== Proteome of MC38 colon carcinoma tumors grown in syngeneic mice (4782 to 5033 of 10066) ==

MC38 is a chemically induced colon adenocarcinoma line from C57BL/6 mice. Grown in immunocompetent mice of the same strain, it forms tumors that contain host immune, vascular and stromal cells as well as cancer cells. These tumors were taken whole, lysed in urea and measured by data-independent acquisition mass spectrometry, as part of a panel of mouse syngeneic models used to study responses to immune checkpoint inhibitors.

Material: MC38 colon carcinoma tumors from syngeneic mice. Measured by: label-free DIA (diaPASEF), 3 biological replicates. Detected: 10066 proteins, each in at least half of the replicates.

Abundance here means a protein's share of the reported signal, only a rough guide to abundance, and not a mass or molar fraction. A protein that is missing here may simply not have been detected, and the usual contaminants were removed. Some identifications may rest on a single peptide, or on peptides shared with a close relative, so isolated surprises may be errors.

4782. Ncdn (Neurochondrin)  17 ppm
4783. Tmem192 (Transmembrane protein 192)  17 ppm
4784. Rftn1 (Raftlin)  17 ppm
4785. Fancd2 (Fanconi anemia group D2 protein homolog)  16 ppm
4786. Aen (Apoptosis-enhancing nuclease)  16 ppm
4787. Nherf2 (Na(+)/H(+) exchange regulatory cofactor NHE-RF2)  16 ppm
4788. Rin1 (Ras and Rab interactor 1)  16 ppm
4789. Cnot8 (CCR4-NOT transcription complex subunit 8)  16 ppm
4790. Gfap (Glial fibrillary acidic protein)  16 ppm
4791. Gripap1 (GRIP1-associated protein 1)  16 ppm
4792. Ankrd13a (Ankyrin repeat domain-containing protein 13A)  16 ppm
4793. Sdhaf3 (Succinate dehydrogenase assembly factor 3, mitochondrial)  16 ppm
4794. Camlg (Guided entry of tail-anchored proteins factor CAMLG)  16 ppm
4795. Ambp (Protein AMBP)  16 ppm
4796. Pgap2 (Acyltransferase PGAP2)  16 ppm
4797. Specc1l (Cytospin-A)  16 ppm
4798. Polr3e (DNA-directed RNA polymerase III subunit RPC5)  16 ppm
4799. Haus8 (HAUS augmin-like complex subunit 8)  16 ppm
4800. Rps6kb1 (Ribosomal protein S6 kinase beta-1)  16 ppm
4801. Hpdl (4-hydroxyphenylpyruvate dioxygenase-like protein)  16 ppm
4802. Tmem86a (Lysoplasmalogenase TMEM86A)  16 ppm
4803. Sap30bp (SAP30-binding protein)  16 ppm
4804. Ctbs (Di-N-acetylchitobiase)  16 ppm
4805. Pipox (Peroxisomal sarcosine oxidase)  16 ppm
4806. Tdp1 (Tyrosyl-DNA phosphodiesterase 1)  16 ppm
4807. Cab39l (Calcium-binding protein 39-like)  16 ppm
4808. Riok3 (Serine/threonine-protein kinase RIO3)  16 ppm
4809. Dda1 (DET1- and DDB1-associated protein 1)  16 ppm
4810. Klhl42 (Kelch-like protein 42)  16 ppm
4811. Itgb3 (Integrin beta-3)  16 ppm
4812. Lyplal1 (Lysophospholipase-like protein 1)  16 ppm
4813. Rfx1 (MHC class II regulatory factor RFX1)  16 ppm
4814. Gga2 (ADP-ribosylation factor-binding protein GGA2)  16 ppm
4815. Taf12 (Transcription initiation factor TFIID subunit 12)  16 ppm
4816. Pnpo (Pyridoxine-5'-phosphate oxidase)  16 ppm
4817. Vsig10 (V-set and immunoglobulin domain-containing protein 10)  16 ppm
4818. Arhgef12 (Rho guanine nucleotide exchange factor 12)  16 ppm
4819. Znf592 (Zinc finger protein 592)  16 ppm
4820. Eps8l2 (Epidermal growth factor receptor kinase substrate 8-like protein 2)  16 ppm
4821. Smg9 (Nonsense-mediated mRNA decay factor SMG9)  16 ppm
4822. Mphosph6 (M-phase phosphoprotein 6)  16 ppm
4823. Adck1 (AarF domain-containing protein kinase 1)  16 ppm
4824. Ormdl3 (ORM1-like protein 3)  16 ppm
4825. Gp1bb (Platelet glycoprotein Ib beta chain)  16 ppm
4826. Abt1 (Activator of basal transcription 1)  16 ppm
4827. Ano8 (Anoctamin-8)  16 ppm
4828. Fip1l1 (Pre-mRNA 3'-end-processing factor FIP1)  16 ppm
4829. Serpinb8 (Serpin B8)  16 ppm
4830. Cog2 (Conserved oligomeric Golgi complex subunit 2)  16 ppm
4831. Ndufaf5 (Arginine-hydroxylase NDUFAF5, mitochondrial)  16 ppm
4832. Heatr5b (HEAT repeat-containing protein 5B)  16 ppm
4833. Pals2 (Protein PALS2)  16 ppm
4834. Pold3 (DNA polymerase delta subunit 3)  16 ppm
4835. Taf5 (Transcription initiation factor TFIID subunit 5)  16 ppm
4836. Aph1a (Gamma-secretase subunit APH-1A)  16 ppm
4837. Osbpl1a (Oxysterol-binding protein-related protein 1)  16 ppm
4838. Akap10 (A-kinase anchor protein 10, mitochondrial)  16 ppm
4839. Tbc1d9b (TBC1 domain family member 9B)  16 ppm
4840. Champ1 (Chromosome alignment-maintaining phosphoprotein 1)  16 ppm
4841. Cuedc2 (CUE domain-containing protein 2)  16 ppm
4842. Golph3l (Golgi phosphoprotein 3-like)  16 ppm
4843. Rlig1 (RNA ligase 1)  16 ppm
4844. Cd200 (OX-2 membrane glycoprotein)  16 ppm
4845. Mtmr9 (Myotubularin-related protein 9)  16 ppm
4846. Fbxo30 (F-box only protein 30)  16 ppm
4847. Tbce (Tubulin-specific chaperone E)  16 ppm
4848. Arhgap30 (Rho GTPase-activating protein 30)  16 ppm
4849. Atraid (All-trans retinoic acid-induced differentiation factor)  16 ppm
4850. Slc4a7 (Sodium bicarbonate cotransporter 3)  16 ppm
4851. Calcoco1 (Calcium-binding and coiled-coil domain-containing protein 1)  16 ppm
4852. Kctd5 (BTB/POZ domain-containing protein KCTD5)  16 ppm
4853. Sil1 (Nucleotide exchange factor SIL1)  16 ppm
4854. Dcxr (L-xylulose reductase)  16 ppm
4855. Raf1 (RAF proto-oncogene serine/threonine-protein kinase)  16 ppm
4856. Cdh13 (Cadherin-13)  16 ppm
4857. Znf326 (DBIRD complex subunit ZNF326)  16 ppm
4858. Nmnat1 (Nicotinamide/nicotinic acid mononucleotide adenylyltransferase 1)  16 ppm
4859. Ripor1 (Rho family-interacting cell polarization regulator 1)  16 ppm
4860. Ncor1 (Nuclear receptor corepressor 1)  16 ppm
4861. Ube2q1 (Ubiquitin-conjugating enzyme E2 Q1)  16 ppm
4862. Tomm40l (Mitochondrial import receptor subunit TOM40B)  16 ppm
4863. Q3U6N9 (UPF0488 protein C8orf33 homolog)  16 ppm
4864. Gtf2ird2 (General transcription factor II-I repeat domain-containing protein 2)  16 ppm
4865. Exd2 (Exonuclease 3'-5' domain-containing protein 2)  16 ppm
4866. Maff (Transcription factor MafF)  16 ppm
4867. P01674 (Ig kappa chain V-III region PC 2154)  16 ppm
4868. Map1lc3a (Microtubule-associated protein 1 light chain 3 alpha)  16 ppm
4869. Daam1 (Disheveled-associated activator of morphogenesis 1)  16 ppm
4870. St3gal2 (CMP-N-acetylneuraminate-beta-galactosamide-alpha-2,3-sialyltransferase 2)  16 ppm
4871. Galnt4 (Polypeptide N-acetylgalactosaminyltransferase 4)  16 ppm
4872. Eipr1 (EARP and GARP complex-interacting protein 1)  16 ppm
4873. Ctu1 (Cytoplasmic tRNA 2-thiolation protein 1)  16 ppm
4874. Top3b (DNA topoisomerase 3-beta-1)  16 ppm
4875. Ccnb1 (G2/mitotic-specific cyclin-B1)  16 ppm
4876. Tgfb1 (Transforming growth factor beta-1 proprotein)  16 ppm
4877. Gbp1 (Guanylate-binding protein 1)  16 ppm
4878. Pecam1 (Platelet endothelial cell adhesion molecule)  16 ppm
4879. Q8C5K5 (Uncharacterized protein CXorf38 homolog)  16 ppm
4880. Zdhhc21 (Palmitoyltransferase ZDHHC21)  16 ppm
4881. Fyco1 (FYVE and coiled-coil domain-containing protein 1)  16 ppm
4882. Nfat5 (Nuclear factor of activated T-cells 5)  16 ppm
4883. Fez2 (Fasciculation and elongation protein zeta-2)  16 ppm
4884. Atl1 (Atlastin-1)  16 ppm
4885. Paxbp1 (PAX3- and PAX7-binding protein 1)  16 ppm
4886. Atp2b4 (Plasma membrane calcium-transporting ATPase 4)  16 ppm
4887. Scfd2 (Sec1 family domain-containing protein 2)  16 ppm
4888. Rnf123 (E3 ubiquitin-protein ligase RNF123)  16 ppm
4889. Itfg2 (KICSTOR complex protein ITFG2)  16 ppm
4890. Arid1b (AT-rich interactive domain-containing protein 1B)  16 ppm
4891. Pf4 (Platelet factor 4)  16 ppm
4892. Nup210 (Nuclear pore membrane glycoprotein 210)  16 ppm
4893. Arhgap23 (Rho GTPase-activating protein 23)  16 ppm
4894. Zbed6 (Zinc finger BED domain-containing protein 6)  16 ppm
4895. Shtn1 (Shootin-1)  16 ppm
4896. Zc3h13 (Zinc finger CCCH domain-containing protein 13)  16 ppm
4897. Tceanc (Transcription elongation factor A N-terminal and central domain-containing protein)  16 ppm
4898. Rpap1 (RNA polymerase II-associated protein 1)  16 ppm
4899. Steap2 (Metalloreductase STEAP2)  16 ppm
4900. Mcub (Calcium uniporter regulatory subunit MCUb, mitochondrial)  16 ppm
4901. Fosl2 (Fos-related antigen 2)  16 ppm
4902. Cbx5 (Chromobox protein homolog 5)  16 ppm
4903. Acod1 (Cis-aconitate decarboxylase)  16 ppm
4904. Ints9 (Integrator complex subunit 9)  16 ppm
4905. Cgnl1 (Cingulin-like protein 1)  16 ppm
4906. Tnfrsf12a (Tumor necrosis factor receptor superfamily member 12A)  16 ppm
4907. Tmem147 (BOS complex subunit TMEM147)  16 ppm
4908. Med18 (Mediator of RNA polymerase II transcription subunit 18)  16 ppm
4909. Timp1 (Metalloproteinase inhibitor 1)  16 ppm
4910. Mcts2 (Malignant T-cell-amplified sequence 2)  15 ppm
4911. Smarcad1 (SWI/SNF-related matrix-associated actin-dependent regulator of chromatin subfamily A containing DEAD/H box 1)  15 ppm
4912. Srebf1 (Sterol regulatory element-binding protein 1)  15 ppm
4913. Clk4 (Dual specificity protein kinase CLK4)  15 ppm
4914. Ppp4r2 (Serine/threonine-protein phosphatase 4 regulatory subunit 2)  15 ppm
4915. Myh7b (Myosin-7B)  15 ppm
4916. Kalrn (Kalirin)  15 ppm
4917. Tacc3 (Transforming acidic coiled-coil-containing protein 3)  15 ppm
4918. Fgr (Tyrosine-protein kinase Fgr)  15 ppm
4919. Chm (Rab proteins geranylgeranyltransferase component A 1)  15 ppm
4920. Kctd15 (BTB/POZ domain-containing protein KCTD15)  15 ppm
4921. Epn1 (Epsin-1)  15 ppm
4922. Dalrd3 (DALR anticodon-binding domain-containing protein 3)  15 ppm
4923. Cxxc1 (CXXC-type zinc finger protein 1)  15 ppm
4924. Tle1 (Transducin-like enhancer protein 1)  15 ppm
4925. Arfip2 (Arfaptin-2)  15 ppm
4926. Tasor (Protein TASOR)  15 ppm
4927. Zwint (Outer kinetochore KNL1 complex subunit ZWINT)  15 ppm
4928. Aplp2 (Amyloid beta precursor like protein 2)  15 ppm
4929. Pih1d1 (PIH1 domain-containing protein 1)  15 ppm
4930. Tbc1d5 (TBC1 domain family member 5)  15 ppm
4931. Ccdc50 (Coiled-coil domain-containing protein 50)  15 ppm
4932. Fgfr1op2 (FGFR1 oncogene partner 2 homolog)  15 ppm
4933. Atxn3 (Ataxin-3)  15 ppm
4934. Phf8 (Histone lysine demethylase PHF8)  15 ppm
4935. Ciao2b (Cytosolic iron-sulfur assembly component 2B)  15 ppm
4936. Cdk17 (Cyclin-dependent kinase 17)  15 ppm
4937. Ncor2 (Nuclear receptor corepressor 2)  15 ppm
4938. Eppk1 (Epiplakin)  15 ppm
4939. Rbfa (Putative ribosome-binding factor A, mitochondrial)  15 ppm
4940. Dock6 (Dedicator of cytokinesis protein 6)  15 ppm
4941. Hmgb3 (High mobility group protein B3)  15 ppm
4942. Gins1 (DNA replication complex GINS protein PSF1)  15 ppm
4943. Naa40 (N-alpha-acetyltransferase 40)  15 ppm
4944. Tp53bp1 (TP53-binding protein 1)  15 ppm
4945. Nsd2 (Histone-lysine N-methyltransferase NSD2)  15 ppm
4946. Sdsl (Serine dehydratase-like)  15 ppm
4947. Bud31 (Protein BUD31 homolog)  15 ppm
4948. Ehmt1 (Histone-lysine N-methyltransferase EHMT1)  15 ppm
4949. Tex101 (Testis-expressed protein 101)  15 ppm
4950. Edc3 (Enhancer of mRNA-decapping protein 3)  15 ppm
4951. Lrrc8a (Volume-regulated anion channel subunit LRRC8A)  15 ppm
4952. Setd1a (Histone-lysine N-methyltransferase SETD1A)  15 ppm
4953. Arl6 (ADP-ribosylation factor-like protein 6)  15 ppm
4954. Znf414 (Zinc finger protein 414)  15 ppm
4955. Lage3 (EKC/KEOPS complex subunit Lage3)  15 ppm
4956. Polr1d (DNA-directed RNA polymerases I and III subunit RPAC2)  15 ppm
4957. Rrp7a (Ribosomal RNA-processing protein 7 homolog A)  15 ppm
4958. Ascc2 (Activating signal cointegrator 1 complex subunit 2)  15 ppm
4959. Taf6l (TAF6-like RNA polymerase II p300/CBP-associated factor-associated factor 65 kDa subunit 6L)  15 ppm
4960. Naa20 (N-alpha-acetyltransferase 20)  15 ppm
4961. Braf (Serine/threonine-protein kinase B-raf)  15 ppm
4962. Stard3 (StAR-related lipid transfer protein 3)  15 ppm
4963. Srxn1 (Sulfiredoxin-1)  15 ppm
4964. Rgs12 (Regulator of G-protein signaling 12)  15 ppm
4965. Mier1 (Mesoderm induction early response protein 1)  15 ppm
4966. Cfi (Complement factor I)  15 ppm
4967. Clec2d (C-type lectin domain family 2 member D)  15 ppm
4968. Pawr (PRKC apoptosis WT1 regulator protein)  15 ppm
4969. Bcar1 (Breast cancer anti-estrogen resistance protein 1)  15 ppm
4970. Tmem128 (Transmembrane protein 128)  15 ppm
4971. Sde2 (Splicing regulator SDE2)  15 ppm
4972. Limd1 (LIM domain-containing protein 1)  15 ppm
4973. Haus4 (HAUS augmin-like complex subunit 4)  15 ppm
4974. Mapre2 (Microtubule-associated protein RP/EB family member 2)  15 ppm
4975. Pank4 (4'-phosphopantetheine phosphatase)  15 ppm
4976. Epn2 (Epsin-2)  15 ppm
4977. Ercc2 (General transcription and DNA repair factor IIH helicase subunit XPD)  15 ppm
4978. Dnajc16 (DnaJ homolog subfamily C member 16)  15 ppm
4979. Slc26a11 (Sodium-independent sulfate anion transporter)  15 ppm
4980. Helz2 (3'-5' exoribonuclease HELZ2)  15 ppm
4981. Slc35c1 (GDP-fucose transporter 1)  15 ppm
4982. Syne1 (Nesprin-1)  15 ppm
4983. Slc10a7 (Sodium/bile acid cotransporter 7)  15 ppm
4984. Upf2 (Regulator of nonsense transcripts 2)  15 ppm
4985. Rbm45 (RNA-binding protein 45)  15 ppm
4986. Taok2 (Serine/threonine-protein kinase TAO2)  15 ppm
4987. Cnnm3 (Metal transporter CNNM3)  15 ppm
4988. Sc5d (Lathosterol oxidase)  15 ppm
4989. Plxnb3 (Plexin-B3)  15 ppm
4990. Cog3 (Conserved oligomeric Golgi complex subunit 3)  15 ppm
4991. Ifi211 (Interferon-activable protein 211)  15 ppm
4992. Trabd (TraB domain-containing protein)  15 ppm
4993. Map4k5 (Mitogen-activated protein kinase kinase kinase kinase 5)  15 ppm
4994. Phf10 (PHD finger protein 10)  15 ppm
4995. Psmd10 (26S proteasome non-ATPase regulatory subunit 10)  15 ppm
4996. Pon1 (Serum paraoxonase/arylesterase 1)  15 ppm
4997. Bcl7c (B-cell CLL/lymphoma 7 protein family member C)  15 ppm
4998. Pcdhb14 (Protocadherin beta-14)  15 ppm
4999. Mettl13 (eEF1A lysine and N-terminal methyltransferase)  15 ppm
5000. Pdpk1 (3-phosphoinositide-dependent protein kinase 1)  15 ppm
5001. Bmp2k (BMP-2-inducible protein kinase)  15 ppm
5002. Wdr33 (pre-mRNA 3' end processing protein WDR33)  15 ppm
5003. Asf1a (Histone chaperone ASF1A)  15 ppm
5004. Col18a1 (Collagen alpha-1(XVIII) chain)  15 ppm
5005. Ggta1 (N-acetyllactosaminide alpha-1,3-galactosyltransferase)  15 ppm
5006. Gstm5 (Glutathione S-transferase Mu 5)  15 ppm
5007. St3gal6 (Type 2 lactosamine alpha-2,3-sialyltransferase)  15 ppm
5008. Gins3 (DNA replication complex GINS protein PSF3)  15 ppm
5009. Dysf (Dysferlin)  15 ppm
5010. Pex13 (Peroxisomal membrane protein PEX13)  15 ppm
5011. Cog1 (Conserved oligomeric Golgi complex subunit 1)  15 ppm
5012. Smim12 (Small integral membrane protein 12)  15 ppm
5013. Ubap2l (Ubiquitin-associated protein 2-like)  15 ppm
5014. Rexo4 (RNA exonuclease 4)  15 ppm
5015. Atp8b2 (Phospholipid-transporting ATPase ID)  15 ppm
5016. Vrk2 (Serine/threonine-protein kinase VRK2)  15 ppm
5017. Fdx1 (Adrenodoxin, mitochondrial)  15 ppm
5018. Slc4a2 (Anion exchange protein 2)  15 ppm
5019. Atn1 (Atrophin-1)  15 ppm
5020. Camk2a (Calcium/calmodulin-dependent protein kinase type II subunit alpha)  15 ppm
5021. Ormdl1 (ORM1-like protein 1)  15 ppm
5022. Shcbp1 (SHC SH2 domain-binding protein 1)  15 ppm
5023. Ccpg1 (Cell cycle progression protein 1)  15 ppm
5024. Litaf (Lipopolysaccharide-induced tumor necrosis factor-alpha factor homolog)  15 ppm
5025. Lamb2 (Laminin subunit beta-2)  15 ppm
5026. Mvb12a (Multivesicular body subunit 12A)  15 ppm
5027. Raet1e (Retinoic acid early-inducible protein 1-epsilon)  15 ppm
5028. Crls1 (Cardiolipin synthase (CMP-forming))  15 ppm
5029. Ube2f (NEDD8-conjugating enzyme UBE2F)  15 ppm
5030. Ampd3 (AMP deaminase 3)  15 ppm
5031. Rabl6 (Rab-like protein 6)  15 ppm
5032. Ints5 (Integrator complex subunit 5)  15 ppm
5033. Pdxp (Chronophin)  15 ppm